## Q80X32 (UPF0461 protein C5orf24 homolog), Mus musculus

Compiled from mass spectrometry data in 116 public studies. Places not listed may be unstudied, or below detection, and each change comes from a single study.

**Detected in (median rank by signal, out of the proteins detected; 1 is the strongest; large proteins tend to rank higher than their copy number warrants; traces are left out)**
  kidney glomerulus: no. 1600 of 8800 (1 study)
  spleen B cells: no. 1700 of 5900 (2 studies, 170 to 3200)
  lung adenocarcinoma cells: no. 1700 of 5500 (1 study)
  T cells: no. 1900 of 6100 (1 study)
  glomerulus: no. 1900 of 6200 (2 studies, 710 to 3200)
  tenocytes: no. 2200 of 6200 (1 study)
  retina: no. 1900 of 4500 (5 studies, 1500 to 3000)
  microglia: no. 2500 of 7000 (5 studies, 810 to 3700)
  B cells: no. 2300 of 4700 (2 studies, 1800 to 2700)
  CD4+ T cells: no. 3000 of 7100 (5 studies, 2600 to 4200)
  MEF cells: no. 2600 of 5100 (1 study)
  cytotoxic T cells: no. 2800 of 5000 (1 study)
  bone marrow inflammatory monocytes: no. 3200 of 6700 (1 study)
  forebrain excitatory neurons: no. 2700 of 4700 (1 study)
  bone marrow monocytes: no. 2600 of 4100 (1 study)
  glomeruli: no. 4000 of 9700 (1 study)
  lung tumor: no. 2700 of 4400 (1 study)
  mIMCD-3 cells: no. 2900 of 5100 (2 studies, 2700 to 3100)
  peritoneal exudate cells: no. 2800 of 4700 (1 study)
  neural retina: no. 3000 of 5300 (1 study)
  lung neutrophils: no. 2600 of 3800 (1 study)
  spinal cord macrophages: no. 3800 of 8400 (1 study)
  bone marrow pro/pre-B cells: no. 2700 of 4200 (1 study)
  cultured microglia: no. 3700 of 7000 (1 study)
  anterior presomitic mesoderm: no. 3800 of 7500 (1 study)
  neural progenitor cells: no. 3500 of 6300 (1 study)
  primary myoblasts: no. 3400 of 6000 (1 study)
  hippocampus: no. 4100 of 8400 (1 study)
  posterior presomitic mesoderm: no. 3800 of 7400 (1 study)
  cortical neurons: no. 3300 of 5500 (3 studies, 3000 to 5000)
  pancreatic cancer organoids: no. 3200 of 5100 (1 study)
  cerebellum: no. 3700 of 6500 (4 studies, 1900 to 4600)
  somites: no. 4000 of 7500 (1 study)
  muscle stem cells: no. 3500 of 5900 (2 studies, 2400 to 4600)
  fibroblasts: no. 3700 of 6400 (2 studies, 3100 to 4300)
  embryonic stem cells: no. 3400 of 5400 (4 studies, 2800 to 4700)
  cortical neurons (Mus musculus with West Nile virus): no. 3200 of 4800 (1 study)
  brown adipose tissue: no. 3400 of 5300 (1 study)
  leukemia stem cells: no. 3700 of 6100 (2 studies, 2600 to 4700)
  peritoneal macrophages: no. 3900 of 6800 (1 study)
  hematopoietic progenitor cells: no. 3800 of 6600 (1 study)
  hepatocytes: no. 3600 of 5900 (2 studies, 2400 to 4900)
  LLC cells: no. 3500 of 5500 (1 study)
  embryo head: no. 4100 of 7400 (1 study)
  colon epithelium (Mus musculus with Citrobacter rodentium): no. 3800 of 6300 (1 study)
  Th2 cells: no. 4000 of 7100 (1 study)
  NIH-3T3 cells: no. 3800 of 6200 (2 studies, 3600 to 4000)
  spinal cord stem cell cultures: no. 3400 of 4900 (1 study)
  small cell lung cancer cells: no. 3700 of 5700 (1 study)
  pancreatic cancer cells: no. 4100 of 7100 (1 study)
  pluripotent stem cells: no. 4100 of 7000 (1 study)
  kidney: no. 4600 of 8700 (2 studies, 2900 to 6300)
  cardiac outflow tract: no. 3900 of 6200 (1 study)
  MutuDC cells: no. 4000 of 6400 (1 study)
  blood myeloid cells: no. 3800 of 6000 (1 study)
  spleen: no. 4300 of 7300 (2 studies, 3000 to 5500)
  B16 cells: no. 3800 of 5600 (1 study)
  CD8+ T cells: no. 4300 of 7100 (7 studies, 2900 to 5500)
  splenic red pulp macrophages: no. 4100 of 6400 (1 study)
  podocytes: no. 4500 of 7400 (1 study)
  embryonic fibroblasts: no. 4300 of 6500 (5 studies, 2500 to 4800)
  BV-2 cells: no. 4900 of 8100 (1 study)
  thymus: no. 4900 of 7900 (2 studies, 4800 to 4900)
  immortalized bone marrow-derived macrophages: no. 4400 of 6300 (1 study)
  hepatoma cells: no. 5200 of 8600 (1 study)
  activated B cells: no. 4900 of 7800 (2 studies, 4400 to 5500)
  lung: no. 5000 of 7900 (5 studies, 3600 to 6400)
  liver: no. 4900 of 7500 (2 studies, 3000 to 6900)
  bone marrow-derived macrophages: no. 5000 of 7800 (1 study)
  blood progenitor cells: no. 5200 of 8300 (1 study)
  brain: no. 5800 of 9700 (2 studies, 5100 to 6500)
  testis: no. 5700 of 8600 (1 study)

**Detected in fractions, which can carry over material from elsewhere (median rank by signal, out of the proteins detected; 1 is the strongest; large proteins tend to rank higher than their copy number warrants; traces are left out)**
  pluripotent stem cells, chromatin: no. 1500 of 5600 (1 study)

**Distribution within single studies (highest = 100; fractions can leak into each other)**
  microglia 100, cultured microglia 5, BV-2 cells 3
  cerebellum 100, cerebral cortex 50, hippocampus 39
  fractions of neural stem cells: nucleus 100, cytosol 14, whole 11

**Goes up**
  wild-type Citrobacter rodentium infection vs uninfected — intestinal epithelial cells isolated from the colon of mice — 1.3-fold (n=2)

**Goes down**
  LPS + IL-4 stimulation vs naive — primary B cells from mouse lymph nodes, activated in culture — 2.3-fold (n=3)
  activated vs naive — primary B cells from mouse lymph nodes — 2.6-fold (n=3)
  LPS and IL-4 (24 h) vs naive — CD19+ B cells sorted from lymph nodes of adult C57BL/6 mice — 2.1-fold (n=3)
  anti-CD40 + IL-4 (40 h) vs naive — B cells purified from lymph nodes of adult C57BL/6 mice — 1.6-fold (n=3)
  anti-IgM (40 h) vs naive — B cells purified from lymph nodes of adult C57BL/6 mice — 2.9-fold (n=3)
  anti-IgM + anti-CD40 (40 h) vs naive — B cells purified from lymph nodes of adult C57BL/6 mice — 3.2-fold (n=3)
  anti-IgM + anti-CD40 + IL-4 (40 h) vs naive — B cells purified from lymph nodes of adult C57BL/6 mice — 3-fold (n=3)
  anti-IgM + IL-4 (40 h) vs naive — B cells purified from lymph nodes of adult C57BL/6 mice — 1.7-fold (n=3)
  adenine-induced chronic kidney disease vs control diet, both vehicle-treated — tibial bone marrow of adult male C57BL/6JCrl mice — 1.5-fold (n=5)
  leukemia with heterozygous mutant IL7R vs control pro/pre-B cells — sorted CD45-intermediate B220-intermediate IgM-negative pro- and pre-B cell precursors from bone marrow of mice — 1.7-fold (n=3)
  leukemia with homozygous mutant IL7R vs control pro/pre-B cells — sorted CD45-intermediate B220-intermediate IgM-negative pro- and pre-B cell precursors from bone marrow of mice — 1.9-fold (n=3)
  CD3/CD28 activation for 48 h vs non-stimulated, empty vector — primary CD4+ T cells from mice transduced with an empty vector — 1.6-fold (n=4)
  CD3/CD28 stimulation for 48 h vs not stimulated, Foxk1 knockout — CD8+ T cells from wild-type mice — 3-fold (n=4)
  day 3 vs day 0 of reprogramming, CYLD-deficient — mouse embryonic fibroblasts and early iPSC colonies during reprogramming with Yamanaka factors — 2-fold (n=3)
  48 h vs 0 h — mouse embryonic stem cell-derived gastruloids — quantified only in 0 h (n=3)
  72 h vs 0 h — mouse embryonic stem cell-derived gastruloids — quantified only in 0 h (n=3)
  4 weeks vs 1 week of age — kidney of C57BL/6J mice — 2.3-fold (n=10)
  Neisseria OMVs (50 µg/mL, 24 h) vs PBS — mouse macrophages in culture — 2.3-fold (n=3)
  osmotic stress (sucrose 450 mosm/L, 24 h) vs control medium, both Bpgm knockdown — mouse embryonic fibroblast (MEF) cells — 1.7-fold (n=5)
  24 h 2D culture of primary hepatocytes vs whole liver — primary hepatocytes isolated from liver of adult male C57BL/6NTac mice and 2D-cultured vs liver of adult male C57BL/6NTac mice — 2.1-fold (n=8)
  imiquimod with vehicle gel vs vehicle gel only — back skin of adult mice — quantified only in vehicle control (n=6)

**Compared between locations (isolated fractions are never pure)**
  kidney vs liver, ZT7 — Mus musculus nuclear extract — 1.6-fold higher (n=3)
  lung vs liver, ZT10 — Mus musculus nuclear extract — 2.5-fold higher (n=3)
  nucleus vs whole cell input — mouse neural stem cells — 9.4-fold higher (n=4)
  nucleus vs cytosol — mouse neural stem cells — 6.9-fold higher (n=4)

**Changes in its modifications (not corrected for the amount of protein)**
  S137 phosphorylation (Q80X32): HBSS starvation (1 h) vs fed DMEM, in ULK1-re-expressing cells — ULK1/ULK2 double knockout mouse embryonic fibroblasts — 2.2-fold lower (n=5)
  S187 phosphorylation (Q80X32): EPO vs untreated, wild-type JAK2 — mouse Ba/F3 pro-B cells expressing JAK2 — 1.6-fold higher (n=4)
  S187 phosphorylation (Q80X32): quizartinib (24 h) vs untreated — mouse Ba/F3 cells expressing FLT3-ITD with the insertion in the juxtamembrane domain — 1.7-fold higher (n=4)